Proteins in SARS-CoV-2 particles purified from Vero E6 cell culture supernatant (rows 1–260 of 3123)

SARS-CoV-2 was grown in Vero E6 cells, a kidney epithelial cell line from the African green monkey. Virus particles were then isolated from the culture supernatant. Coronavirus virions are built from the nucleocapsid (N), spike (S), membrane (M) and envelope (E) proteins, and they bud from internal host membranes, so some host proteins can be packaged into particles.

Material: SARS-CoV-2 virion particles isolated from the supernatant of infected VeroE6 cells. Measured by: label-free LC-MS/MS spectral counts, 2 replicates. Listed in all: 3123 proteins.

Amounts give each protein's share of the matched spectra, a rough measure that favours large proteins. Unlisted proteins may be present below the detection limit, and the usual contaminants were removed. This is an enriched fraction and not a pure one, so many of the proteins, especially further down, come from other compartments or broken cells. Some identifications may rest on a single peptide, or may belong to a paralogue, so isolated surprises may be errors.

| gene or accession | description | organism | share (%) |
| --- | --- | --- | --- |
| N | Nucleoprotein | Severe acute respiratory syndrome coronavirus 2 | 6.7 |
| S | Spike glycoprotein | Severe acute respiratory syndrome coronavirus 2 | 2.9 |
| XP_007971587.1 | PREDICTED histone H2B type 1-O | Chlorocebus sabaeus | 1.6 |
| XP_007972113.1 | PREDICTED uncharacterized protein LOC103222369 | Chlorocebus sabaeus | 1.5 |
| XP_007978852.1 | PREDICTED alpha-enolase | Chlorocebus sabaeus | 0.92 |
| XP_008015592.1 | PREDICTED pyruvate kinase PKM | Chlorocebus sabaeus | 0.9 |
| XP_008009437.1 | PREDICTED clathrin heavy chain 1 isoform X1 | Chlorocebus sabaeus | 0.87 |
| XP_008003680.1 | PREDICTED tubulin beta-4B chain | Chlorocebus sabaeus | 0.85 |
| XP_007965533.1 | PREDICTED glyceraldehyde-3-phosphate dehydrogenase | Chlorocebus sabaeus | 0.84 |
| XP_008011526.1 | PREDICTED fatty acid synthase | Chlorocebus sabaeus | 0.73 |
| XP_007988660.1 | PREDICTED ras GTPase-activating-like protein IQGAP1 | Chlorocebus sabaeus | 0.69 |
| XP_008014586.1 | PREDICTED annexin A2 | Chlorocebus sabaeus | 0.66 |
| XP_008011433.1 | PREDICTED actin, cytoplasmic 2 | Chlorocebus sabaeus | 0.56 |
| XP_007993060.1 | PREDICTED elongation factor 2 | Chlorocebus sabaeus | 0.56 |
| XP_007986069.1 | PREDICTED cytoplasmic dynein 1 heavy chain 1 | Chlorocebus sabaeus | 0.56 |
| XP_007973837.1 | PREDICTED myosin-9 | Chlorocebus sabaeus | 0.52 |
| XP_008011674.1 | PREDICTED elongation factor 1-alpha 1 | Chlorocebus sabaeus | 0.48 |
| XP_008019453.1 | PREDICTED heat shock cognate 71 kDa protein isoform X1 | Chlorocebus sabaeus | 0.48 |
| XP_008001316.1 | PREDICTED tubulin alpha-1B chain | Chlorocebus sabaeus | 0.47 |
| XP_007968538.1 | PREDICTED annexin A4 | Chlorocebus sabaeus | 0.45 |
| M | Membrane protein | Severe acute respiratory syndrome coronavirus 2 | 0.45 |
| XP_008019347.1 | PREDICTED histone H2AX | Chlorocebus sabaeus | 0.42 |
| XP_007997880.1 | PREDICTED annexin A5 | Chlorocebus sabaeus | 0.42 |
| XP_007970588.1 | PREDICTED heat shock protein HSP 90-beta | Chlorocebus sabaeus | 0.4 |
| XP_007980479.1 | PREDICTED multidrug resistance protein 1 isoform X1 | Chlorocebus sabaeus | 0.39 |
| XP_007966967.1 | PREDICTED talin-1 isoform X2 | Chlorocebus sabaeus | 0.38 |
| XP_007979277.1 | PREDICTED agrin isoform X5 | Chlorocebus sabaeus | 0.38 |
| XP_007967690.1 | PREDICTED retinal dehydrogenase 1 isoform X1 | Chlorocebus sabaeus | 0.36 |
| XP_008011636.1 | PREDICTED ATP-citrate synthase | Chlorocebus sabaeus | 0.36 |
| XP_007967062.1 | PREDICTED transitional endoplasmic reticulum ATPase isoform X1 | Chlorocebus sabaeus | 0.36 |
| XP_008000943.1 | PREDICTED integrin beta-1 | Chlorocebus sabaeus | 0.35 |
| XP_007985145.1 | PREDICTED C-1-tetrahydrofolate synthase, cytoplasmic isoform X1 | Chlorocebus sabaeus | 0.34 |
| XP_008009735.1 | PREDICTED integrin alpha-3 isoform X1 | Chlorocebus sabaeus | 0.33 |
| XP_008000443.1 | PREDICTED peptidyl-prolyl cis-trans isomerase A | Chlorocebus sabaeus | 0.32 |
| XP_008002179.1 | PREDICTED T-complex protein 1 subunit beta isoform X1 | Chlorocebus sabaeus | 0.32 |
| XP_008000032.1 | PREDICTED plectin isoform X1 | Chlorocebus sabaeus | 0.3 |
| XP_008012684.1 | PREDICTED core histone macro-H2A.1 isoform X1 | Chlorocebus sabaeus | 0.3 |
| XP_007966394.1 | PREDICTED erythrocyte band 7 integral membrane protein | Chlorocebus sabaeus | 0.29 |
| XP_008005904.1 | PREDICTED ezrin | Chlorocebus sabaeus | 0.29 |
| XP_007963764.1 | PREDICTED integrin alpha-V isoform X1 | Chlorocebus sabaeus | 0.28 |
| XP_007992732.1 | PREDICTED polypyrimidine tract-binding protein 1 isoform X4 | Chlorocebus sabaeus | 0.28 |
| XP_007975629.1 | PREDICTED sodium\potassium-transporting ATPase subunit alpha-1 isoform X1 | Chlorocebus sabaeus | 0.28 |
| XP_007971395.1 | PREDICTED tubulin beta chain | Chlorocebus sabaeus | 0.27 |
| XP_008017401.1 | PREDICTED histone H2A type 2-C | Chlorocebus sabaeus | 0.26 |
| XP_007987439.1 | PREDICTED ATP-dependent RNA helicase A isoform X1 | Chlorocebus sabaeus | 0.26 |
| XP_007968819.1 | PREDICTED spectrin beta chain, non-erythrocytic 1 isoform X1 | Chlorocebus sabaeus | 0.25 |
| XP_007994447.1 | PREDICTED glucose-6-phosphate isomerase | Chlorocebus sabaeus | 0.25 |
| XP_007987983.1 | PREDICTED major vault protein | Chlorocebus sabaeus | 0.25 |
| XP_007961777.1 | PREDICTED LOW QUALITY PROTEIN myoferlin | Chlorocebus sabaeus | 0.25 |
| XP_007963860.1 | PREDICTED signal transducer and activator of transcription 1-alpha\beta | Chlorocebus sabaeus | 0.24 |
| XP_007964393.1 | PREDICTED X-ray repair cross-complementing protein 5 | Chlorocebus sabaeus | 0.24 |
| XP_007994903.1 | PREDICTED alpha-actinin-4 isoform X1 | Chlorocebus sabaeus | 0.24 |
| XP_007965932.1 | PREDICTED histone H2A.J | Chlorocebus sabaeus | 0.24 |
| XP_007991325.1 | PREDICTED filamin-A isoform X1 | Chlorocebus sabaeus | 0.24 |
| XP_008013230.1 | PREDICTED LOW QUALITY PROTEIN annexin A6 | Chlorocebus sabaeus | 0.24 |
| XP_008008172.1 | PREDICTED beta-enolase isoform X1 | Chlorocebus sabaeus | 0.23 |
| XP_008008171.1 | PREDICTED profilin-1 | Chlorocebus sabaeus | 0.23 |
| XP_007959388.1 | PREDICTED T-complex protein 1 subunit epsilon isoform X1 | Chlorocebus sabaeus | 0.23 |
| XP_007971665.1 | PREDICTED histone H1.3 | Chlorocebus sabaeus | 0.23 |
| XP_007990330.1 | PREDICTED phosphoglycerate kinase 1 | Chlorocebus sabaeus | 0.23 |
| XP_008000588.1 | PREDICTED vimentin | Chlorocebus sabaeus | 0.23 |
| XP_007981045.1 | PREDICTED filamin-C isoform X1 | Chlorocebus sabaeus | 0.22 |
| NP_001317202.1 | actin, cytoplasmic 1 | Chlorocebus sabaeus | 0.22 |
| XP_008007977.1 | PREDICTED pre-mRNA-processing-splicing factor 8 | Chlorocebus sabaeus | 0.22 |
| XP_007974110.1 | PREDICTED X-ray repair cross-complementing protein 6 | Chlorocebus sabaeus | 0.22 |
| XP_008003024.1 | PREDICTED L-lactate dehydrogenase A chain isoform X1 | Chlorocebus sabaeus | 0.22 |
| XP_007963872.1 | PREDICTED unconventional myosin-Ib isoform X1 | Chlorocebus sabaeus | 0.21 |
| XP_007971270.1 | PREDICTED heat shock 70 kDa protein 1A\1B | Chlorocebus sabaeus | 0.21 |
| XP_007999421.1 | PREDICTED polyadenylate-binding protein 1 | Chlorocebus sabaeus | 0.21 |
| XP_008005919.1 | PREDICTED T-complex protein 1 subunit alpha | Chlorocebus sabaeus | 0.21 |
| XP_007977146.1 | PREDICTED peroxiredoxin-1 | Chlorocebus sabaeus | 0.21 |
| XP_008000366.1 | PREDICTED rab GDP dissociation inhibitor beta | Chlorocebus sabaeus | 0.2 |
| XP_008003112.1 | PREDICTED translational activator GCN1 | Chlorocebus sabaeus | 0.2 |
| XP_007971275.1 | PREDICTED valine--tRNA ligase isoform X1 | Chlorocebus sabaeus | 0.2 |
| XP_007968684.1 | PREDICTED T-complex protein 1 subunit delta | Chlorocebus sabaeus | 0.2 |
| XP_007998753.1 | PREDICTED DNA-dependent protein kinase catalytic subunit isoform X1 | Chlorocebus sabaeus | 0.2 |
| XP_008008366.1 | PREDICTED eukaryotic initiation factor 4A-I | Chlorocebus sabaeus | 0.2 |
| XP_008005189.1 | PREDICTED 40S ribosomal protein S12 | Chlorocebus sabaeus | 0.2 |
| XP_007974959.1 | PREDICTED T-complex protein 1 subunit gamma | Chlorocebus sabaeus | 0.2 |
| XP_007978313.1 | PREDICTED basement membrane-specific heparan sulfate proteoglycan core protein isoform X1 | Chlorocebus sabaeus | 0.19 |
| XP_007979449.1 | PREDICTED T-complex protein 1 subunit zeta | Chlorocebus sabaeus | 0.19 |
| XP_008012777.1 | PREDICTED exportin-2 | Chlorocebus sabaeus | 0.19 |
| XP_008009630.1 | PREDICTED nucleoside diphosphate kinase B isoform X1 | Chlorocebus sabaeus | 0.19 |
| XP_007967694.1 | PREDICTED annexin A1 | Chlorocebus sabaeus | 0.18 |
| XP_008004227.1 | PREDICTED spectrin alpha chain, non-erythrocytic 1 isoform X1 | Chlorocebus sabaeus | 0.18 |
| XP_007989701.1 | PREDICTED ubiquitin-like modifier-activating enzyme 1 isoform X1 | Chlorocebus sabaeus | 0.18 |
| XP_007964360.1 | PREDICTED bifunctional purine biosynthesis protein PURH isoform X1 | Chlorocebus sabaeus | 0.18 |
| XP_007961153.1 | PREDICTED vinculin isoform X1 | Chlorocebus sabaeus | 0.18 |
| XP_007977187.1 | PREDICTED 40S ribosomal protein S8 isoform X1 | Chlorocebus sabaeus | 0.18 |
| XP_007962429.1 | PREDICTED eukaryotic translation initiation factor 3 subunit A isoform X1 | Chlorocebus sabaeus | 0.18 |
| XP_008013036.1 | PREDICTED leucine--tRNA ligase, cytoplasmic isoform X1 | Chlorocebus sabaeus | 0.18 |
| XP_007977473.1 | PREDICTED adenylyl cyclase-associated protein 1 isoform X1 | Chlorocebus sabaeus | 0.17 |
| XP_008017582.1 | PREDICTED creatine kinase B-type | Chlorocebus sabaeus | 0.17 |
| XP_007968690.1 | PREDICTED exportin-1 isoform X1 | Chlorocebus sabaeus | 0.17 |
| XP_008013254.1 | PREDICTED ras GTPase-activating protein-binding protein 1 isoform X2 | Chlorocebus sabaeus | 0.17 |
| XP_008015799.1 | PREDICTED UDP-glucose 6-dehydrogenase | Chlorocebus sabaeus | 0.17 |
| XP_008018361.1 | PREDICTED 40S ribosomal protein S3 | Chlorocebus sabaeus | 0.17 |
| XP_007990111.1 | PREDICTED moesin isoform X1 | Chlorocebus sabaeus | 0.17 |
| XP_007979909.1 | PREDICTED glycine--tRNA ligase | Chlorocebus sabaeus | 0.17 |
| XP_008002130.1 | PREDICTED cullin-associated NEDD8-dissociated protein 1 | Chlorocebus sabaeus | 0.16 |
| XP_008013478.1 | PREDICTED nucleophosmin isoform X1 | Chlorocebus sabaeus | 0.16 |
| XP_007969797.1 | PREDICTED 40S ribosomal protein S7 | Chlorocebus sabaeus | 0.16 |
| XP_007962665.1 | PREDICTED glutathione S-transferase P isoform X2 | Chlorocebus sabaeus | 0.16 |
| XP_008011137.1 | PREDICTED puromycin-sensitive aminopeptidase isoform X1 | Chlorocebus sabaeus | 0.16 |
| XP_008001282.1 | PREDICTED ADP-ribosylation factor 3 isoform X1 | Chlorocebus sabaeus | 0.16 |
| XP_007981166.1 | PREDICTED aldose reductase | Chlorocebus sabaeus | 0.16 |
| XP_007982765.1 | PREDICTED transketolase | Chlorocebus sabaeus | 0.16 |
| XP_007978309.1 | PREDICTED cell division control protein 42 homolog isoform X1 | Chlorocebus sabaeus | 0.16 |
| XP_008012745.1 | PREDICTED catenin alpha-1 isoform X1 | Chlorocebus sabaeus | 0.16 |
| XP_007996048.1 | PREDICTED serine\threonine-protein phosphatase 2A 65 kDa regulatory subunit A alpha isoform | Chlorocebus sabaeus | 0.15 |
| XP_007980076.1 | PREDICTED insulin-like growth factor 2 mRNA-binding protein 3 isoform X1 | Chlorocebus sabaeus | 0.15 |
| XP_007980164.1 | PREDICTED 40S ribosomal protein S2 isoform X1 | Chlorocebus sabaeus | 0.15 |
| XP_008001319.1 | PREDICTED tubulin alpha-1A chain isoform X1 | Chlorocebus sabaeus | 0.15 |
| XP_007974741.1 | PREDICTED transgelin-2 | Chlorocebus sabaeus | 0.15 |
| XP_007963857.1 | PREDICTED T-complex protein 1 subunit theta | Chlorocebus sabaeus | 0.15 |
| XP_007963054.1 | PREDICTED pyruvate kinase PKM | Chlorocebus sabaeus | 0.15 |
| XP_008007752.1 | PREDICTED neuroblast differentiation-associated protein AHNAK | Chlorocebus sabaeus | 0.14 |
| XP_007962005.1 | PREDICTED LOW QUALITY PROTEIN canalicular multispecific organic anion transporter 1 | Chlorocebus sabaeus | 0.14 |
| XP_008006160.1 | PREDICTED U5 small nuclear ribonucleoprotein 200 kDa helicase | Chlorocebus sabaeus | 0.14 |
| XP_007963934.1 | PREDICTED LOW QUALITY PROTEIN 60 kDa heat shock protein, mitochondrial | Chlorocebus sabaeus | 0.14 |
| XP_008011140.1 | PREDICTED importin subunit beta-1 | Chlorocebus sabaeus | 0.14 |
| XP_007986070.1 | PREDICTED heat shock protein HSP 90-alpha | Chlorocebus sabaeus | 0.14 |
| XP_007965614.1 | PREDICTED triosephosphate isomerase | Chlorocebus sabaeus | 0.14 |
| XP_007975502.1 | PREDICTED Na(+)\H(+) exchange regulatory cofactor NHE-RF3 isoform X1 | Chlorocebus sabaeus | 0.14 |
| XP_007987705.1 | PREDICTED fructose-bisphosphate aldolase A isoform X2 | Chlorocebus sabaeus | 0.14 |
| XP_007990927.1 | PREDICTED glypican-4 | Chlorocebus sabaeus | 0.14 |
| XP_007969684.1 | PREDICTED protein disulfide-isomerase A6 isoform X1 | Chlorocebus sabaeus | 0.13 |
| XP_007958912.1 | PREDICTED importin-5 | Chlorocebus sabaeus | 0.13 |
| XP_008007620.1 | PREDICTED programmed cell death 6-interacting protein isoform X1 | Chlorocebus sabaeus | 0.13 |
| XP_007968417.1 | PREDICTED T-complex protein 1 subunit eta isoform X1 | Chlorocebus sabaeus | 0.13 |
| XP_008010572.1 | PREDICTED 116 kDa U5 small nuclear ribonucleoprotein component | Chlorocebus sabaeus | 0.13 |
| XP_007969259.1 | PREDICTED serine\threonine-protein phosphatase PP1-beta catalytic subunit | Chlorocebus sabaeus | 0.13 |
| XP_007999422.1 | PREDICTED 14-3-3 protein zeta\delta | Chlorocebus sabaeus | 0.13 |
| XP_008011467.1 | PREDICTED protein disulfide-isomerase isoform X1 | Chlorocebus sabaeus | 0.13 |
| XP_008016505.1 | PREDICTED LOW QUALITY PROTEIN general transcription factor II-I | Chlorocebus sabaeus | 0.12 |
| XP_007972905.1 | PREDICTED tubulin beta-6 chain | Chlorocebus sabaeus | 0.12 |
| XP_008001891.1 | PREDICTED ATP synthase subunit beta, mitochondrial | Chlorocebus sabaeus | 0.12 |
| XP_007968626.1 | PREDICTED ras-related protein Rab-1A isoform X1 | Chlorocebus sabaeus | 0.12 |
| XP_007993299.1 | PREDICTED 4F2 cell-surface antigen heavy chain isoform X1 | Chlorocebus sabaeus | 0.12 |
| XP_007967804.1 | PREDICTED heterogeneous nuclear ribonucleoprotein K | Chlorocebus sabaeus | 0.12 |
| XP_008004710.1 | PREDICTED heterogeneous nuclear ribonucleoprotein Q isoform X1 | Chlorocebus sabaeus | 0.12 |
| XP_007998171.1 | PREDICTED 40S ribosomal protein S3a | Chlorocebus sabaeus | 0.12 |
| XP_007969353.1 | PREDICTED CAD protein | Chlorocebus sabaeus | 0.12 |
| XP_008019537.1 | PREDICTED adenosylhomocysteinase isoform X1 | Chlorocebus sabaeus | 0.12 |
| XP_007993749.1 | PREDICTED elongation factor 1-gamma | Chlorocebus sabaeus | 0.12 |
| XP_008004116.1 | PREDICTED argininosuccinate synthase isoform X1 | Chlorocebus sabaeus | 0.12 |
| XP_008000302.1 | PREDICTED LOW QUALITY PROTEIN 6-phosphofructokinase type C | Chlorocebus sabaeus | 0.12 |
| XP_007999065.1 | PREDICTED 60S ribosomal protein L7 | Chlorocebus sabaeus | 0.12 |
| XP_007992807.1 | PREDICTED 40S ribosomal protein S15 isoform X1 | Chlorocebus sabaeus | 0.12 |
| XP_007981013.1 | PREDICTED staphylococcal nuclease domain-containing protein 1 | Chlorocebus sabaeus | 0.12 |
| XP_007964808.1 | PREDICTED nucleolin | Chlorocebus sabaeus | 0.11 |
| XP_007970096.1 | PREDICTED 26S proteasome non-ATPase regulatory subunit 2 | Chlorocebus sabaeus | 0.11 |
| XP_007989623.1 | PREDICTED ATP-dependent RNA helicase DDX3X isoform X1 | Chlorocebus sabaeus | 0.11 |
| XP_008004447.1 | PREDICTED 78 kDa glucose-regulated protein | Chlorocebus sabaeus | 0.11 |
| XP_008003422.1 | PREDICTED GTP-binding nuclear protein Ran isoform X1 | Chlorocebus sabaeus | 0.11 |
| XP_007971148.1 | PREDICTED 40S ribosomal protein S18 | Chlorocebus sabaeus | 0.11 |
| XP_007980180.1 | PREDICTED LOW QUALITY PROTEIN 60S ribosomal protein L4-like | Chlorocebus sabaeus | 0.11 |
| XP_007997575.1 | PREDICTED histone H2A.Z | Chlorocebus sabaeus | 0.11 |
| XP_007967928.1 | PREDICTED isoleucine--tRNA ligase, cytoplasmic | Chlorocebus sabaeus | 0.11 |
| XP_007994973.1 | PREDICTED 40S ribosomal protein S16 | Chlorocebus sabaeus | 0.11 |
| XP_007960005.1 | PREDICTED V-type proton ATPase subunit B, brain isoform | Chlorocebus sabaeus | 0.11 |
| XP_008004893.1 | PREDICTED 60S ribosomal protein L7a-like | Chlorocebus sabaeus | 0.11 |
| XP_008010851.1 | PREDICTED ras-related protein Rab-5C isoform X1 | Chlorocebus sabaeus | 0.11 |
| XP_008010902.1 | PREDICTED keratin, type I cytoskeletal 9 | Chlorocebus sabaeus | 0.11 |
| XP_007990288.1 | PREDICTED vacuolar protein sorting-associated protein 35 isoform X1 | Chlorocebus sabaeus | 0.11 |
| XP_007961026.1 | PREDICTED 40S ribosomal protein S24 isoform X1 | Chlorocebus sabaeus | 0.11 |
| XP_007969618.1 | PREDICTED ATP-dependent RNA helicase DDX1 | Chlorocebus sabaeus | 0.11 |
| XP_007983965.1 | PREDICTED V-type proton ATPase catalytic subunit A | Chlorocebus sabaeus | 0.11 |
| XP_008010555.1 | PREDICTED glycylpeptide N-tetradecanoyltransferase 1 | Chlorocebus sabaeus | 0.11 |
| XP_007999970.1 | PREDICTED nicotinate phosphoribosyltransferase isoform X2 | Chlorocebus sabaeus | 0.11 |
| XP_008002253.1 | PREDICTED nucleosome assembly protein 1-like 1 isoform X1 | Chlorocebus sabaeus | 0.1 |
| XP_007966436.1 | PREDICTED serine\threonine-protein phosphatase PP1-alpha catalytic subunit | Chlorocebus sabaeus | 0.1 |
| XP_007986456.1 | PREDICTED LOW QUALITY PROTEIN poly | Chlorocebus sabaeus | 0.1 |
| XP_007969891.1 | PREDICTED 40S ribosomal protein SA isoform X1 | Chlorocebus sabaeus | 0.1 |
| XP_007978292.1 | PREDICTED ephrin type-B receptor 2 isoform X1 | Chlorocebus sabaeus | 0.1 |
| XP_007987226.1 | PREDICTED phosphoglycerate mutase 1 | Chlorocebus sabaeus | 0.1 |
| XP_007997707.1 | PREDICTED 26S protease regulatory subunit 6A isoform X1 | Chlorocebus sabaeus | 0.1 |
| XP_007971081.1 | PREDICTED 40S ribosomal protein S10 | Chlorocebus sabaeus | 0.1 |
| XP_007966314.1 | PREDICTED dynamin-1-like protein isoform X1 | Chlorocebus sabaeus | 0.1 |
| XP_007971663.1 | PREDICTED histone H2A type 1 | Chlorocebus sabaeus | 0.1 |
| XP_007962510.1 | PREDICTED trifunctional purine biosynthetic protein adenosine-3 | Chlorocebus sabaeus | 0.1 |
| XP_007976787.1 | PREDICTED cofilin-1 | Chlorocebus sabaeus | 0.1 |
| XP_007983632.1 | PREDICTED ras-related protein Rab-7a | Chlorocebus sabaeus | 0.099 |
| XP_007994995.1 | PREDICTED 26S protease regulatory subunit 6B | Chlorocebus sabaeus | 0.098 |
| XP_008001692.1 | PREDICTED heterogeneous nuclear ribonucleoprotein A1 isoform X1 | Chlorocebus sabaeus | 0.097 |
| XP_008016570.1 | PREDICTED malate dehydrogenase, mitochondrial isoform X1 | Chlorocebus sabaeus | 0.097 |
| XP_007997026.1 | PREDICTED electrogenic sodium bicarbonate cotransporter 1 isoform X3 | Chlorocebus sabaeus | 0.096 |
| XP_008002644.1 | PREDICTED endoplasmin | Chlorocebus sabaeus | 0.095 |
| XP_008013783.1 | PREDICTED guanine nucleotide-binding protein subunit beta-2-like 1 | Chlorocebus sabaeus | 0.095 |
| XP_008007387.1 | PREDICTED nucleosome assembly protein 1-like 4 isoform X1 | Chlorocebus sabaeus | 0.094 |
| XP_007971598.1 | PREDICTED histone H3.1-like | Chlorocebus sabaeus | 0.094 |
| XP_008003113.1 | PREDICTED 60S acidic ribosomal protein P0 | Chlorocebus sabaeus | 0.094 |
| XP_007980023.1 | PREDICTED heterogeneous nuclear ribonucleoproteins A2\B1 isoform X1 | Chlorocebus sabaeus | 0.094 |
| XP_008004231.1 | PREDICTED spectrin alpha chain, non-erythrocytic 1 isoform X4 | Chlorocebus sabaeus | 0.094 |
| XP_007991356.1 | PREDICTED glucose-6-phosphate 1-dehydrogenase isoform X1 | Chlorocebus sabaeus | 0.093 |
| XP_007996219.1 | PREDICTED 40S ribosomal protein S9 | Chlorocebus sabaeus | 0.093 |
| XP_007978367.1 | PREDICTED heterochromatin protein 1-binding protein 3 isoform X1 | Chlorocebus sabaeus | 0.091 |
| XP_007999543.1 | PREDICTED eukaryotic translation initiation factor 3 subunit E isoform X1 | Chlorocebus sabaeus | 0.091 |
| XP_007996684.1 | PREDICTED FACT complex subunit SSRP1 | Chlorocebus sabaeus | 0.09 |
| XP_007994258.1 | PREDICTED heterogeneous nuclear ribonucleoprotein M | Chlorocebus sabaeus | 0.09 |
| XP_008012801.1 | PREDICTED matrin-3 isoform X1 | Chlorocebus sabaeus | 0.09 |
| XP_008013447.1 | PREDICTED arginine--tRNA ligase, cytoplasmic | Chlorocebus sabaeus | 0.089 |
| XP_007975552.1 | PREDICTED D-3-phosphoglycerate dehydrogenase | Chlorocebus sabaeus | 0.089 |
| XP_007962001.1 | PREDICTED aspartate aminotransferase, cytoplasmic | Chlorocebus sabaeus | 0.089 |
| XP_007961236.1 | PREDICTED casein kinase II subunit alpha isoform X1 | Chlorocebus sabaeus | 0.089 |
| XP_007988856.1 | PREDICTED purine nucleoside phosphorylase | Chlorocebus sabaeus | 0.087 |
| XP_008008490.1 | PREDICTED myosin-10 isoform X1 | Chlorocebus sabaeus | 0.087 |
| XP_007978464.1 | PREDICTED E3 ubiquitin-protein ligase UBR4 isoform X1 | Chlorocebus sabaeus | 0.086 |
| XP_007966066.1 | PREDICTED L-lactate dehydrogenase B chain | Chlorocebus sabaeus | 0.086 |
| XP_008010976.1 | PREDICTED guanine nucleotide-binding protein G(s) subunit alpha isoforms XLas isoform X1 | Chlorocebus sabaeus | 0.086 |
| XP_008012753.1 | PREDICTED stress-70 protein, mitochondrial | Chlorocebus sabaeus | 0.086 |
| XP_007976654.1 | PREDICTED phosphoglucomutase-1 isoform X1 | Chlorocebus sabaeus | 0.086 |
| XP_008007746.1 | PREDICTED stress-induced-phosphoprotein 1 | Chlorocebus sabaeus | 0.085 |
| XP_007969102.1 | PREDICTED 40S ribosomal protein S4, X isoform-like | Chlorocebus sabaeus | 0.085 |
| XP_008004632.1 | PREDICTED trophoblast glycoprotein | Chlorocebus sabaeus | 0.085 |
| XP_008004229.1 | PREDICTED spectrin alpha chain, non-erythrocytic 1 isoform X2 | Chlorocebus sabaeus | 0.085 |
| XP_007974403.1 | PREDICTED plexin-B2 | Chlorocebus sabaeus | 0.085 |
| XP_007982377.1 | PREDICTED glutamine--tRNA ligase isoform X1 | Chlorocebus sabaeus | 0.084 |
| XP_007973125.1 | PREDICTED phosphatidylinositol 4-kinase alpha | Chlorocebus sabaeus | 0.084 |
| XP_008018373.1 | PREDICTED serpin H1 isoform X1 | Chlorocebus sabaeus | 0.084 |
| XP_007962166.1 | PREDICTED alpha-centractin | Chlorocebus sabaeus | 0.083 |
| XP_008002778.1 | PREDICTED coronin-1C isoform X1 | Chlorocebus sabaeus | 0.083 |
| XP_008007994.1 | PREDICTED LOW QUALITY PROTEIN unconventional myosin-Ic | Chlorocebus sabaeus | 0.083 |
| XP_007999709.1 | PREDICTED WASH complex subunit strumpellin | Chlorocebus sabaeus | 0.082 |
| XP_007963141.1 | PREDICTED L-lactate dehydrogenase A chain | Chlorocebus sabaeus | 0.081 |
| XP_007960644.1 | PREDICTED heterogeneous nuclear ribonucleoprotein F | Chlorocebus sabaeus | 0.081 |
| XP_008009138.1 | PREDICTED elongation factor 1-alpha 2 | Chlorocebus sabaeus | 0.081 |
| XP_007996126.1 | PREDICTED AP-2 complex subunit alpha-2 isoform X1 | Chlorocebus sabaeus | 0.079 |
| XP_007981951.1 | PREDICTED catenin beta-1 isoform X1 | Chlorocebus sabaeus | 0.079 |
| XP_007990934.1 | PREDICTED LOW QUALITY PROTEIN hypoxanthine-guanine phosphoribosyltransferase | Chlorocebus sabaeus | 0.079 |
| XP_007963930.1 | PREDICTED splicing factor 3B subunit 1 isoform X1 | Chlorocebus sabaeus | 0.079 |
| XP_007963752.1 | PREDICTED nck-associated protein 1 isoform X1 | Chlorocebus sabaeus | 0.079 |
| XP_007965254.1 | PREDICTED 26S proteasome non-ATPase regulatory subunit 1 | Chlorocebus sabaeus | 0.079 |
| XP_007992550.1 | PREDICTED adenine phosphoribosyltransferase isoform X1 | Chlorocebus sabaeus | 0.078 |
| XP_007964362.1 | PREDICTED fibronectin isoform X1 | Chlorocebus sabaeus | 0.078 |
| XP_007976135.1 | PREDICTED 60S ribosomal protein L5 isoform X1 | Chlorocebus sabaeus | 0.078 |
| XP_007987936.1 | PREDICTED actin, alpha skeletal muscle | Chlorocebus sabaeus | 0.078 |
| XP_007987678.1 | PREDICTED peroxiredoxin-6 | Chlorocebus sabaeus | 0.077 |
| XP_007975340.1 | PREDICTED protein S100-A10 isoform X2 | Chlorocebus sabaeus | 0.076 |
| XP_007966650.1 | PREDICTED thioredoxin | Chlorocebus sabaeus | 0.076 |
| XP_007973951.1 | PREDICTED probable ATP-dependent RNA helicase DDX17 isoform X1 | Chlorocebus sabaeus | 0.076 |
| XP_007974682.1 | PREDICTED coatomer subunit alpha isoform X1 | Chlorocebus sabaeus | 0.076 |
| XP_007999217.1 | PREDICTED copine-3 | Chlorocebus sabaeus | 0.076 |
| XP_008003752.1 | PREDICTED 40S ribosomal protein S13 | Chlorocebus sabaeus | 0.076 |
| XP_007980565.1 | PREDICTED guanine nucleotide-binding protein G(i) subunit alpha-1 isoform X1 | Chlorocebus sabaeus | 0.075 |
| XP_008011015.1 | PREDICTED 26S proteasome non-ATPase regulatory subunit 3 | Chlorocebus sabaeus | 0.075 |
| XP_007958886.1 | PREDICTED multidrug resistance-associated protein 4 isoform X1 | Chlorocebus sabaeus | 0.075 |
| XP_007988200.1 | PREDICTED heterogeneous nuclear ribonucleoprotein U isoform X1 | Chlorocebus sabaeus | 0.075 |
| XP_008013066.1 | PREDICTED dihydropyrimidinase-related protein 3 isoform X1 | Chlorocebus sabaeus | 0.074 |
| XP_008002690.1 | PREDICTED WASH complex subunit 7 isoform X1 | Chlorocebus sabaeus | 0.074 |
| XP_007979397.1 | PREDICTED 6-phosphogluconate dehydrogenase, decarboxylating | Chlorocebus sabaeus | 0.074 |
| XP_008015515.1 | PREDICTED DNA topoisomerase 1 | Chlorocebus sabaeus | 0.073 |
| XP_007986596.1 | PREDICTED bifunctional glutamate\proline--tRNA ligase isoform X1 | Chlorocebus sabaeus | 0.073 |
| XP_008009258.1 | PREDICTED AP-2 complex subunit beta isoform X1 | Chlorocebus sabaeus | 0.073 |
| XP_007971329.1 | PREDICTED spliceosome RNA helicase DDX39B isoform X1 | Chlorocebus sabaeus | 0.073 |
| XP_007972341.1 | PREDICTED ATP synthase subunit alpha, mitochondrial | Chlorocebus sabaeus | 0.073 |
| XP_007968904.1 | PREDICTED epithelial cell adhesion molecule | Chlorocebus sabaeus | 0.073 |
| XP_008010038.1 | PREDICTED laminin subunit alpha-5 isoform X1 | Chlorocebus sabaeus | 0.072 |
| XP_007970128.1 | PREDICTED collagen alpha-1(XVIII) chain | Chlorocebus sabaeus | 0.072 |
| XP_007971294.1 | PREDICTED chloride intracellular channel protein 1 | Chlorocebus sabaeus | 0.071 |

The nucleoprotein, spike and membrane protein are the viral proteins that stand out, with nucleoprotein and spike at the top of the list. Many abundant host proteins are also present, including histones, glycolytic enzymes, annexins and integrins. Such particle preparations usually carry extracellular vesicles and cell debris, so host proteins here should not be assumed to be packaged inside virions.